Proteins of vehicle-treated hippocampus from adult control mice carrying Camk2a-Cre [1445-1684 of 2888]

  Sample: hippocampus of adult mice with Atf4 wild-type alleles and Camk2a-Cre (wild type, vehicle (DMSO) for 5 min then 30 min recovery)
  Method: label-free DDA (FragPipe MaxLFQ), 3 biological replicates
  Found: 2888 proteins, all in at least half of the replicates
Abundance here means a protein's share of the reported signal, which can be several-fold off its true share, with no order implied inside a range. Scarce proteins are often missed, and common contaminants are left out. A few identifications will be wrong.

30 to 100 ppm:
Abi3; Acadm; Acsf2; Acsl1; Actr10; Acyp2; Adgrl1; Adsl; Ahcyl2; Aimp2; Akap5; Akr1b8; Aldh3b1; Aldh4a1; Anln; Ap1s1; Apex1; Arf6.
Arhgef6; Arrb1; Asphd2; Astn1; Bag6; Bcs1l; Blvra; Camk4; Capn5; Cdipt; Chmp4b; Chrm1; Clpp; Clybl; Cnksr2; Cnr1; Comt; Copa.
Coq6; Coro7; Cplx1; Cpne7; Crocc; Csde1; Cttnbp2; Dcps; Ddx17; Ddx6; Dgkb; Dgkg; Diras1; Dmtn; Dnaja4; Dock3; Dpp3; Dtna.
Eci2; Eea1; Eif3c; Eif4e; Eif4g2; Eif5; Eloc; Emc1; Epdr1; Ephx1; Ephx2; Erc1; Erh; Erlin2; Ermn; Erp44; Exoc5; Exoc8.
Fabp7; Fah; Fam136a; Fam171a2; Fam177a1; Farsa; Fmnl1; Fn3krp; Frrs1l; Fsd1; Fxyd6; Fyn; G6pdx; Gabrb3; Gak; Glg1; Glrx; Gnai3.
Gorasp2; Gpr37; Gprin1; Grin2b; Gripap1; Grm7; Guk1; H4c1; Hcn1; Hebp1; Hip1r; Hmgcl; Hnrnpab; Hnrnpm; Hsd17b8; Hsdl1; Hycc2; Inpp4a.
Ipo9; Iqgap2; Isyna1; Itgb1; Kcna2; Kpna4; Lmnb2; Lnpep; Lrrc47; Lypla1; Map4; Mapk8ip3; Marcksl1; Mark2; Mccc2; Me2; Mink1; Mlc1.
Mlec; Mob4; Mon2; Mpi; Mpp3; Mthfd1l; Mtnd4; Mtx1; Myadm; Myl12b; Myo6; Ndufb1; Ndufs6; Necab2; Nedd4l; Nisch; Nlgn3; Nmt1.
Nos1; Numbl; Ociad1; Pcyox1; Pcyox1l; Pcyt2; Pdcd10; Pdk1; Pepd; Pfdn1; Pfdn2; Pgam2; Phaf1; Pin1; Pitrm1; Plch2; Plppr4; Ppp6r2.
Prkab2; Prkacb; Prkar1b; Prxl2b; Psmd8; Psme1; Ptgr2; Ptms; Ptrh2; Rab26; Rab6a; Rabl6; Ralb; Rap1b; Rap1gap; Rap1gap2; Rars1; Rgs7bp.
Rnh1; Rpl19; Rpl21; Rpl26; Rpl34; Rpl35; Rpl35a; Rpl38; Rpl7a; Rpl9; Rps23; Rps27; Rps5; Rras; Rras2; Ruvbl2; Scp2; Sdhd.
Sec23a; Serpinb1a; Set; Slc6a7; Smpd3; Snx4; Snx5; Snx6; Sorbs1; Srgap2; Srsf3; Stam; Stk24; Strn; Strn3; Strn4; Stx7; Sult4a1.
Synpo; Tamm41; Tbca; Tecpr1; Tf; Tfam; Thnsl1; Timm22; Tmed10; Tmpo; Tomm34; Tpd52; Tpm1; Tpm4; Trappc5; Tsg101; Tsnax; Uba3.
Ube2v2; Usp24; Vars1; Vps13c; Vps53; Wdr13.